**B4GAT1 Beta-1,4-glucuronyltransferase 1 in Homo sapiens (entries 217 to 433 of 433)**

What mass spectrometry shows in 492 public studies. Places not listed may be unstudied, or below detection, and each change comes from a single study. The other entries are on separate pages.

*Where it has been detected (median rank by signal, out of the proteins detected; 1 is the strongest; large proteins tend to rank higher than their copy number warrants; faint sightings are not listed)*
kidney tubular epithelial cells  #5700 of 9200 (1 study)
LS1034 cells  #5300 of 7900 (1 study)
Jurkat cells  #5200 of 7500 (5 studies, 3900 to 5800)
endothelial colony forming cells  #5500 of 8300 (1 study)
lentoid bodies  #5800 of 8700 (1 study)
LS180 cells  #6500 of 11000 (1 study)
Merkel cell carcinoma xenograft tumor (Homo sapiens with Mus musculus)  #6700 of 11000 (1 study)
lymphoma cell lines  #6300 of 9100 (1 study)
colorectal tumor  #6700 of 10000 (1 study)
D283 Med cells  #6600 of 9600 (1 study)
1321N1 cells  #7200 of 11000 (1 study)

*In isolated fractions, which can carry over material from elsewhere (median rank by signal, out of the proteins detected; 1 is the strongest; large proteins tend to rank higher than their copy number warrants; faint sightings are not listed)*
HEK293T cells, culture medium  #11 of 1600 (1 study)
HEK293 cells, culture medium  #45 of 1900 (2 studies, 38 to 52)
cerebrospinal fluid, extracellular vesicles  #59 of 1300 (1 study)
cerebrospinal fluid, depleted of abundant proteins  #56 of 730 (4 studies, 28 to 200)
cerebrospinal fluid, bead-enriched fraction  #76 of 880 (1 study)
aqueous humor, depleted of abundant proteins  #65 of 530 (1 study)
T cells, extracellular vesicles  #84 of 560 (1 study)
HEK293T cells, REEP5-positive ER membrane vesicles  #240 of 3700 (1 study)
vitreous humor, depleted of abundant proteins  #58 of 210 (1 study)
MDA-MB-231 cells, exosomes  #98 of 530 (1 study)
HCT116 cells, extracellular vesicles  #120 of 630 (1 study)
urine, extracellular vesicles  #250 of 2200 (4 studies, 75 to 500)
PANC-1 cells, culture medium  #290 of 2000 (2 studies, 59 to 520)
dental pulp stem cells, culture medium  #310 of 2300 (1 study)
iPSC-derived astrocytes, culture medium  #380 of 3100 (1 study)
colorectal cancer organoids, culture medium  #420 of 3700 (1 study)
iPSC-derived cardiomyocytes, culture medium  #280 of 1500 (1 study)
A549 cells, early endosomes (Homo sapiens with Influenza A virus)  #630 of 7400 (1 study)
HEK293T cells, extracellular vesicles  #440 of 3400 (2 studies, 180 to 700)
1411H cells, culture medium  #250 of 990 (1 study)
HEK293T cells, lysosomes  #410 of 2600 (1 study)
mesenchymal stromal cells, extracellular vesicles  #380 of 2200 (1 study)
HBEC34-KT cells, culture medium  #590 of 5000 (1 study)
blood plasma, depleted of abundant proteins  #360 of 1900 (4 studies, 230 to 620)
bone marrow mesenchymal stromal cells, culture medium  #370 of 1900 (1 study)
Huh7 cells, culture medium  #320 of 1400 (1 study)
stem cells from human exfoliated deciduous teeth, culture medium  #390 of 2100 (1 study)
MIA PaCa-2 cells, culture medium  #470 of 2500 (3 studies, 76 to 730)
brain microvascular endothelial cells, extracellular vesicles  #360 of 1500 (1 study)
RKO cells, culture medium  #440 of 2200 (1 study)
SK-N-BE(2)-C cells, plasma membrane  #690 of 4900 (1 study)
induced pluripotent stem cells, culture medium  #400 of 1600 (1 study)
adipocytes, culture medium  #430 of 1600 (1 study)
SUIT-2 cells, culture medium  #500 of 1900 (1 study)
ARPE-19 cells, early endosomes  #580 of 2600 (1 study)
ARPE-19 cells, late endosomes  #620 of 2400 (1 study)
SW480 cells, culture medium  #930 of 5100 (1 study)
HEK293T cells, microsomes  #1000 of 6400 (1 study)
MOLM-14 cells, extracellular vesicles  #700 of 2800 (1 study)
rhabdomyosarcoma cells, membranes  #930 of 4500 (1 study)
HEK293 cells, mitochondria  #1200 of 6900 (3 studies, 760 to 1600)
HUVEC, culture medium  #850 of 3100 (1 study)
virions (Zaire ebolavirus with Homo sapiens)  #910 of 3300 (1 study)
ASC52telo cells, extracellular vesicles  #970 of 3700 (1 study)
Huh7 cells, cytoplasm  #1400 of 5700 (1 study)
A549 cells, late endosomes (Homo sapiens with Influenza A virus)  #1700 of 7200 (1 study)
LS1034 cells, culture medium  #1600 of 5700 (1 study)
glioblastoma cells, mitochondria-associated membranes  #2100 of 7500 (1 study)

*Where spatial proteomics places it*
endoplasmic reticulum lumen (UniProt gives Golgi)  HEK293 cells
golgi apparatus  HEK293 cells
endoplasmic reticulum (UniProt gives Golgi)  SGBS adipocytes
Golgi apparatus  iNeurons

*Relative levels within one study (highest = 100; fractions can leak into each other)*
prostate cancer cell lines 100, thyroid cancer cells 92, central nervous system cancer cell lines 91, liver cancer cell lines 84, down to haematopoietic and lymphoid cancer cell lines 27
T47D cells 100, CAL-51 cells 63, MDA-MB-157 cells 62, HCC1419 cells 56, down to HCC38 cells 39
MDA-MB-453 cells 100, HCC2157 cells 81, SUM185PE cells 59, BT-549 cells 57, down to MDA-MB-468 cells 27
PEER cells 100, A3 cells 79, TANOUE cells 76, BE-13 cells 73, down to MN-60 cells 33
TT cells 100, KYSE-270 cells 41, COR-L24 cells 32, SU.86.86 cells 18
HEK293T cells 100, Jurkat cells 25, SK-N-AS cells 22, CAL-33 cells 16
Huh7 cells 100, Hep3B cells 79, SNU-387 cells 74, HepG2 cells 46, down to SNU-182 cells 9
NCI-H2030 cells 100, Jurkat cells 83, LPS141 cells 77, SK-MEL-2 cells 76, down to K562 cells 36
HepG2 cells 100, LNCaP cells 42, RKO cells 9, HEK293 cells 9, down to U2OS cells 3
Huh7 cells 100, Hep3B cells 80, SNU-387 cells 74, HepG2 cells 46, down to SNU-182 cells 9
NCI-H1437 cells culture medium 100, NCI-H1975 cells culture medium 42, NCI-H23 cells culture medium 11
NOMO-1 cells 100, MOLM-16 cells 53, K562 cells 34
fractions of HEK293T cells: REEP5-positive ER membrane vesicles 100, microsomes 21, whole 6
fractions of HEK293T cells: SEC61b-positive ER membrane vesicles 100, microsomes 42, whole 18
fractions of MDA-MB-231 cells: motile vesicles 100, large extracellular vesicles 71, blebbisomes 41, small extracellular vesicles 38

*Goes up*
22Rv1 prostate cancer cells vs benign RWPE-1 cells, both in MEM [human 22Rv1 prostate cancer cells vs human RWPE-1 benign prostate epithelial cells]: 2.5x (n=3)
about 31-33 weeks vs about 20 weeks of gestation [albumin-depleted amniotic fluid from pregnant women]: 1.4x (n=7)
adipogenic differentiation (14 days) vs undifferentiated [human bone marrow-derived mesenchymal stromal cells expanded in culture]: 2.7x (n=5)
alpha variant SARS-CoV-2 (7 days) vs not infected [human Calu-3 lung adenocarcinoma cells]: 1.3x (n=3)
day 70 vs day 0 of differentiation [human cerebral organoids derived from stem cells]: 1.5x (n=4)
day 120 vs day 0 of differentiation [human cerebral organoids derived from stem cells]: 1.5x (n=4)
cortical organoids (IDMA medium) vs undifferentiated iPSCs [10-week cortical organoids differentiated from human induced pluripotent stem cells vs human induced pluripotent stem cells (UCLiOO017-A-1 line)]: 2.3x (n=3)
STM METTL3 inhibitor vs DMSO [cultured human cells]: 1.5x (n=4)
30 days of differentiation vs undifferentiated stem cells [human neocortex-derived neuroepithelial stem cell cultures]: 2.9x (n=3)
60 days of differentiation vs undifferentiated stem cells [human neocortex-derived neuroepithelial stem cell cultures]: 3.9x (n=3)
90 days of differentiation vs undifferentiated stem cells [human neocortex-derived neuroepithelial stem cell cultures]: 2.9x (n=3)
120 days of differentiation vs undifferentiated stem cells [human neocortex-derived neuroepithelial stem cell cultures]: 1.9x (n=2)
ATP5MG-tFT vs ILE-Deg-tFT expression [human HEK293 Flp-In T-REx cells]: 1.5x (n=4)
chronic heat stress 39 °C for 1 day vs 37 °C, wild type [human HEK293T cells]: 1.6x (n=3)
chronic heat stress 39 °C for 4 days vs 37 °C, wild type [human HEK293T cells]: 2.2x (n=3)
chronic heat stress 39 °C for 4 days vs 37 °C, Hsp90α knockout [human HEK293T cells]: 1.7x (n=3)
LYSET knockout vs wild type [lysosomes purified from human HEK293T cells]: 2.7x (n=3)
vaccinia virus infection (18 h) vs mock [human HFFF-TERT fibroblasts, cell-surface glycoprotein enrichment]: 2.3x (n=2)
RSL3 vs vehicle (DMSO) [human HT-1080 fibrosarcoma cells]: 1.3x (n=3)
serum starvation (0.01% FBS, 1 day) vs complete medium [proliferative early-passage human IMR90 lung fibroblasts]: 1.9x (n=3)
hydrogen peroxide (2 h, lysed 24 h later) vs untreated [proliferative early-passage human IMR90 lung fibroblasts]: 1.6x (n=3)
Ngn2-induced neurons (18 days) vs hiPSCs [human hiPSC-derived Ngn2-induced neurons vs human hiPSCs]: 3.1x (n=2)
ATG12 knockout vs wild type [human H9 embryonic stem cell-derived induced neurons at day 20 of differentiation]: 1.4x (n=4)
day 21 of neuronal differentiation vs undifferentiated iPSCs [human KOLF2.1J iPSCs differentiated into neurons in culture]: 1.9x (n=5)
day 28 of neuronal differentiation vs undifferentiated iPSCs [human KOLF2.1J iPSCs differentiated into neurons in culture]: 2x (n=5)
day 4 of differentiation vs day 0 iPSCs [human Ff-I01 iPSCs differentiated into hepatocyte-like cells in 2D culture]: 2x (n=2)
day 7 of differentiation vs day 0 iPSCs [human Ff-I01 iPSCs differentiated into hepatocyte-like cells in 2D culture]: 4.6x (n=3)
day 9 of differentiation vs day 0 iPSCs [human Ff-I01 iPSCs differentiated into hepatocyte-like cells in 2D culture]: 2.6x (n=3)
day 11 of differentiation vs day 0 iPSCs [human Ff-I01 iPSCs differentiated into hepatocyte-like cells in 2D culture]: 2.7x (n=3); this study has 3 more such comparisons
hepatocellular carcinoma vs intrahepatic cholangiocarcinoma on normal liver [fresh-frozen tumour tissue from patients with liver or bile duct cancers]: 1.9x (n=6)
LNCaP prostate cancer cells vs benign RWPE-1 cells, both in MEM [human LNCaP prostate cancer cells vs human RWPE-1 benign prostate epithelial cells]: 8.4x (n=3)
CL1-5 cell line vs CL1-0 cell line [membrane proteins from human lung adenocarcinoma cell lines]: 5.1x (n=3)
A-83-01 vs no inhibitor, both with TGFb [human LX2 hepatic stellate cells]: 1.9x (n=3)
25% cell-free amniotic fluid vs none, both with TGFb [human LX2 hepatic stellate cells]: 1.6x (n=3)
STARD7 shRNA knockdown vs control shRNA [human MCF7 breast cancer cells]: 2x (n=3)
palbociclib (7 days) vs DMSO, in serum-containing medium [human MDA-MB-231 breast cancer cells]: 1.6x (n=2)
palbociclib (7 days) vs DMSO, serum-free medium for the last 24 h [human MDA-MB-231 breast cancer cells]: 1.6x (n=3)
doxycycline-induced EWSR1-FLI1 knockdown vs untreated [human MHH-ES-1 Ewing sarcoma cells with doxycycline-inducible EWSR1-FLI1 shRNA]: 2.1x (n=3)
HPV8-E7 wild type vs empty vector [culture supernatant of human N/TERT keratinocytes grown on fibronectin]: 2x (n=6)
DOT1L inhibitor plus EZH2 inhibitor vs DMSO [human OCI-Ly8 diffuse large B cell lymphoma cells]: 1.7x (n=4)
JWJ-01-306 (5 days) vs DMSO [human pancreatic ductal adenocarcinoma cells]: 1.6x (n=3)
PC3 prostate cancer cells vs benign RWPE-1 cells, both in MEM [human PC3 prostate cancer cells vs human RWPE-1 benign prostate epithelial cells]: 5.4x (n=3)
doxycycline-induced EWSR1-FLI1 knockdown vs untreated [human RD-ES Ewing sarcoma cells with doxycycline-inducible EWSR1-FLI1 shRNA]: 1.7x (n=3)
day 18 vs day 0 of neuronal induction, 3D culture [human ReNcell neural stem cells differentiated into neurons]: 1.4x (n=2)
BCH-HSP-C01 vs DMSO vehicle, in AP4B1 knockout cells [retinoic acid-differentiated human SH-SY5Y neuroblastoma cells]: 2x (n=6)
retinoic acid in 10% FBS for 6 days vs undifferentiated [human SH-SY5Y neuroblastoma cells]: 4.7x (n=3)
retinoic acid then retinoic acid plus TPA in 10% FBS for 6 days vs undifferentiated [human SH-SY5Y neuroblastoma cells]: 4.2x (n=3)
retinoic acid in 3% FBS for 6 days vs undifferentiated [human SH-SY5Y neuroblastoma cells]: 3.4x (n=3)
retinoic acid then retinoic acid plus TPA in 3% FBS for 6 days vs undifferentiated [human SH-SY5Y neuroblastoma cells]: 3x (n=3)
TBXT-inhibiting DARPin D4 vs control DARPin E3_5, both with non-targeting sgRNA [human UM-Chor1 chordoma cells expressing Cas9]: 1.8x (n=3)
endometrial cancer vs symptomatic controls without cancer [voided urine of symptomatic post-menopausal women]: 1.8x (n=49)
reconditioning with whole blood vs decellularized [tissue-engineered human veins]: 1.4x (n=15)

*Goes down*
CR-1-31-B (10 nM, 36 h) vs DMSO [human A375 melanoma cells]: 1.5x (n=4)
CR-1-31-B (10 nM, 36 h) vs DMSO [BRAF-inhibitor-resistant human A375R melanoma cells selected with PLX4032]: 1.7x (n=4)
CHIR99021 vs untreated [concentrated conditioned medium of human bone marrow-derived multipotent stromal cells cultured in serum-free medium]: 1.8x (n=4)
CHIR99021 plus IFN-gamma vs untreated [concentrated conditioned medium of human bone marrow-derived multipotent stromal cells cultured in serum-free medium]: 1.9x (n=4)
prototypic OROV BeAn infection vs mock [brain organoids derived from human induced pluripotent stem cells]: 3.2x (n=3)
novel reassortant OROV infection vs mock [brain organoids derived from human induced pluripotent stem cells]: 3.8x (n=3)
triple-negative breast tumor vs matched adjacent non-tumor tissue [surgically resected breast tissue from patients with triple-negative breast cancer]: 2.4x (n=9)
3D culture vs 2D culture [human C3A hepatocellular carcinoma cells]: 2.1x (n=3)
subarachnoid hemorrhage vs control [cerebrospinal fluid from human patients]: 1.6x (n=4)
AAV5 triple transfection (72 h) vs mock transfection [human FreeStyle 293-F (HEK293) suspension cells]: 4.3x (n=3)
BI03058451 (1 µM, 24 h) vs DMSO [human HEK293 cells]: 1.6x (n=3)
cycloheximide (100 µg/ml, 24 h) vs DMSO [human HEK293 cells]: 1.8x (n=3)
CC-885 (1 µM, 24 h) vs DMSO [human HEK293 cells]: 1.7x (n=3)
COX6B1 knockout vs wild type [human HEK293 cells]: 1.7x (n=3)
HBO1 overexpression vs empty vector [human HEK293T cells]: quantified only in vector control (n=3)
PNPLA3-I148M vs wild-type PNPLA3 [human Hep3B hepatoma cells with endogenous PNPLA3 (HiBiT-tagged)]: 1.4x (n=8)
PNPLA3-I148M vs wild-type PNPLA3, both treated with oleic acid for 16 h [human Hep3B hepatoma cells with endogenous PNPLA3 (HiBiT-tagged)]: 1.5x (n=8)
narciclasine (24 h) vs DMSO [human HMC3 microglial cells]: 2.1x (n=3)
Torin2 (24 h) vs DMSO [human HMC3 microglial cells]: 1.5x (n=3)
NCGC-6782 (1 µM, 24 h) vs DMSO [human HT-1080 cells]: 1.8x (n=4)
5 uM alpha-amanitin (24 h) vs DMSO control [secretome (conditioned medium) of human Huh-7 cells]: 2.5x (n=2)
dengue virus 2 infection vs mock, in empty-vector control cells [human Huh7.5 hepatoma cells transduced with lentivirus]: 1.9x (n=5)
Inflachromene (5 days) vs untreated [proliferative early-passage human IMR90 lung fibroblasts]: 1.9x (n=3)
day 1 vs day 0 of neuronal differentiation [H9 human embryonic stem cells differentiating into induced neurons by NGN2 induction]: 1.5x (n=2)
day 4 vs day 0 of neuronal differentiation [H9 human embryonic stem cells differentiating into induced neurons by NGN2 induction]: 1.4x (n=2)
day 6 vs day 0 of neuronal differentiation [H9 human embryonic stem cells differentiating into induced neurons by NGN2 induction]: 1.3x (n=2)
passage 0 vs day 17 of differentiation [human induced pluripotent stem cells differentiated into keratinocytes in culture]: 1.7x (n=5)
HSV-1 (MOI 1, 5 days) vs mock infection [human iPSC-derived (KOLF2.1J) neurons differentiated for 21 days]: 1.7x (n=3)
pitavastatin plus GGPP vs pitavastatin alone, in BRAF-inhibitor resistant cells [human K029A melanoma cells]: 1.3x (n=3)
day 34 vs day 22 of differentiation [kidney organoids differentiated from human induced pluripotent stem cells]: 2x (n=3)
TGF-β1 (48 h) vs untreated [culture medium of human kidney PDGFRβ+ mesenchymal cells]: 1.5x (n=3)
TGF-β1 (72 h) vs untreated [culture medium of human kidney PDGFRβ+ mesenchymal cells]: 1.4x (n=3)
TGF-β1 (96 h) vs untreated [culture medium of human kidney PDGFRβ+ mesenchymal cells]: 1.6x (n=3)
tamoxifen-resistant (TAMR) vs parental, both serum-starved and unstimulated [human MCF7 breast cancer cells]: 2.4x (n=3)
ALKAL2 with lorlatinib vs ALKAL2 alone, 24 h [human NB1 neuroblastoma cells]: 1.4x (n=2)
5 uM brequinar (7 days) vs DMSO [human PaTu-8902 pancreatic cancer cells]: 2x (n=3)
compound T (48 h) vs DMSO [human PC3 cells]: 1.5x (n=3)
β-boswellic acid (50 µM, 48 h) vs untreated [human PC-3 prostate cancer cells]: 2.3x (n=3)
signet ring carcinoma cells vs non-cancerous epithelial cells [laser-microdissected cells from formalin-fixed prostate tissue of a patient with signet ring cell carcinoma]: 2.8x (n=3)
12 h after enzymatic dissociation vs undissociated monolayer [human induced pluripotent stem cell-derived retinal pigment epithelium monolayers]: 1.3x (n=3)
palbociclib alone (enlarged) vs palbociclib plus Torin1 for 6 days [human RPE1 cells arrested in G1 with palbociclib]: 1.8x (n=3)
10 µM TBBPA vs DMSO (8 days) [in vitro differentiated human SGBS adipocytes]: 2x (n=4)
differentiated vs undifferentiated, wild type [human SH-SY5Y neuroblastoma cells]: 1.6x (n=3)
heat-inactivated MVA (12 h) vs mock-infected (12 h) [PMA-differentiated human THP-1 macrophages]: 1.3x (n=2)
BAP1 overexpression vs control [trophoblast organoids derived from human trophoblast stem cells]: 1.7x (n=3)
laminar shear stress vs static [human umbilical vein endothelial cells (HUVEC) cultured under flow or static conditions]: 2.2x (n=4)
oscillatory shear stress vs static [human umbilical vein endothelial cells (HUVEC) cultured under flow or static conditions]: 1.7x (n=4)
recipients 4 weeks after transplantation vs donors before transplantation [urine of people in living kidney transplantation]: 1.5x (n=23)
proliferative diabetic retinopathy vs idiopathic epiretinal membrane [vitreous humor of patients undergoing vitrectomy, depleted of abundant proteins]: 1.9x (n=4)
proliferative diabetic retinopathy vs age-related macular degeneration [vitreous humor of patients undergoing vitrectomy, depleted of abundant proteins]: 2.1x (n=3)
100 mM ethanol for 48 h vs untreated [human VL-17A cells (HepG2 derivative overexpressing alcohol dehydrogenase and CYP2E1)]: 1.5x (n=5)

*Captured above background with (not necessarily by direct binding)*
RP11-433J24.5 microprotein pull-down vs FLAG control [anti-FLAG pull-downs from human cells expressing FLAG-tagged constructs]: quantified only in RP11-433J24.5 bait (n=3)
TXNDC15-GFP pull-down vs control IP [GFP pull-downs from human cultured epithelial cells]: 2.5x (n=2)
GFP-METTL9 pull-down vs GFP alone [GFP-Trap pull-downs from human HEK-293 T-REx Flp-In cells]: quantified only in GFP-METTL9 (n=3)
SLC6A8 wild-type pull-down vs GFP alone [Strep-Tactin pull-downs from human HEK293 Jump-In cells expressing Strep-HA tagged bait]: quantified only in SLC6A8 WT (n=2)
SLC4A2 pull-down vs GFP alone [StrepTactin pull-downs from doxycycline-induced human HEK 293 cells overexpressing a Strep-HA-tagged bait]: quantified only in SLC4A2 (n=2)
GFP-NRBP1 pull-down vs wild-type cells (no GFP), both treated with 0.5 M sorbitol for 30 min [anti-GFP pull-downs from human HEK293 cells]: quantified only in GFP-NRBP1 sorbitol (n=5, technical repeats)
hydroxylamine-treated (S-palmitoylated protein enrichment) vs no hydroxylamine control [acyl-biotin exchange streptavidin pull-downs from human HEK293 cells]: quantified only in hydroxylamine (n=4)
HA-ACKR3 pull-down vs empty plasmid mock pull-down [anti-HA pull-downs from human HEK293T cells transiently transfected with plasmid]: 7.9x (n=3)
TMEM192-3xHA vs TMEM192-2xFLAG IP, in parental cells [lysosome immunoprecipitations from human 293T cells expressing tagged TMEM192]: 6.3x (n=4)
TMEM192-3xHA vs TMEM192-2xFLAG IP, in TECPR2 mutant cells [lysosome immunoprecipitations from human 293T cells expressing tagged TMEM192]: 5.4x (n=4)
biotinylated glycoproteins vs non-biotinylated background, TECPR2 mutant cells [culture medium of human 293T cells]: 42x (n=4)
ZDHHC15(Y184G) vs wild-type ZDHHC15, both labelled with 20-cPr probe [probe-labelled, click-enriched proteins from human HEK293T cells overexpressing ZDHHC15]: 4.6x (n=4)
YnPal probe vs palmitic acid control [NeutrAvidin pull-downs of clicked lipid-probe-labelled proteins from human HEK293T cells]: quantified only in YnPal wild type (n=2)
FAM134C homodimer pull-down vs Venus fragments alone [anti-GFP pull-downs from human HEK293T cells transiently expressing split-Venus fragments]: quantified only in FAM134C homodimer (n=3)
FAM134B BiCAP pull-down vs control vector pull-down [anti-GFP BiCAP pull-downs from human HEK293T cells co-expressing V1 and V2 constructs]: 3.7x (n=3)
FAM134B BiCAP pull-down vs control vector pull-down, both with Torin 1 [anti-GFP BiCAP pull-downs from human HEK293T cells co-expressing V1 and V2 constructs]: 5x (n=3)
with hydroxylamine vs without hydroxylamine [acyl-biotin exchange pull-downs from human HEK293T cells]: 4.3x (n=2)
alk-16 labelling vs DMSO, both hydroxylamine eluted [click chemistry streptavidin pull-downs (hydroxylamine eluted) from human HEK293T cells]: quantified only in alk-16 (n=3)
GPER1-APEX2 proximity labelling vs APEX2-NES control [streptavidin pull-downs of biotinylated proteins from human HEK293T cells transiently expressing APEX2 fusion proteins]: 11x (n=3)
GPER1-APEX2 with estradiol vs APEX2-NES control [streptavidin pull-downs of biotinylated proteins from human HEK293T cells transiently expressing APEX2 fusion proteins]: 14x (n=3)
PLD3-FLAG pull-down vs untagged PLD3 control [anti-FLAG pull-downs from human HEK293T cells co-expressing PLD3 and FICD]: 17x (n=3)
ER-tag anti-HA IP vs control-tag IP [human HEK293T cells expressing EMC3-mScarlet epitope-tag constructs]: quantified only in ER IP (n=3)
E273T envelope pull-down vs control pull-down [anti-FLAG pull-downs from human Huh7 cells expressing FLAG-tagged dengue virus envelope protein]: 8.8x (n=3)
ZDHHC20(Y181G) vs wild-type ZDHHC20, both labelled with 18-Bz probe [probe-labelled, click-enriched proteins from human PANC-1 cells overexpressing ZDHHC20]: 2.4x (n=4)

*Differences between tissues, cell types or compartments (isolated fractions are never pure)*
late vs early endosomes, infected without amphotericin B [Homo sapiens A549 cells]: 3.1x lower (n=3)
amniotic mesenchymal stem cell medium vs amniotic epithelial cell medium [Homo sapiens culture medium]: quantified only in hAMSC medium (n=3)
density fraction 4 (endo-lysosomal-enriched EVs) vs fraction 1 (plasma membrane-enriched EVs) [extracellular vesicles isolated by density gradient from postmortem brain tissue of individuals with Alzheimer's disease]: 1.8x higher (n=8)
membrane/organelle fraction vs cytosol, resting cells [Homo sapiens CD4+ T cells]: 4.2x higher (n=3)
supermeres vs extracellular vesicle pellet, 2D culture [conditioned medium of human DiFi colorectal cancer cells]: quantified only in Supermere 2D (n=3)
supermeres vs extracellular vesicle pellet, 3D culture [conditioned medium of human DiFi colorectal cancer cells]: quantified only in Supermere 3D (n=3)
microsomes vs cell lysate [human HEK293T cells expressing cleavable epitope-tagged REEP5]: 3.2x higher (n=3)
HepG2 cells vs PH5CH hepatocytes [Homo sapiens]: 3.4x higher (n=3)
Huh-7 Lunet hepatoma cells vs HEK293 cells [Homo sapiens]: 2.5x higher (n=4)
CD44-negative GLAST-negative oligodendrocyte-like cells vs CD44-positive GLAST-positive astrocyte-like cells [sorted cells of the IDH1-mutant astrocytoma-derived line LGG275 after growth factor withdrawal]: 1.9x lower (n=3)
MoVes vs small EVs [extracellular vesicles from human MDA-MB-231 breast cancer cells]: 2.7x higher (n=3)
islets vs exocrine tissue, non-pregnant [Homo sapiens]: 1.8x higher (n=6)